APZ42_028942 Complex I-B12, Daphnia magna

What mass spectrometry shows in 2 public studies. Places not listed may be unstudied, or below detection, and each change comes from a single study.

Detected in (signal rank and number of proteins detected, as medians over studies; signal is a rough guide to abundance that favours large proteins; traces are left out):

- whole body	#690 of 4400 (1 study)
- gut	#920 of 5000 (1 study)
- whole organism	#1500 of 2300 (1 study)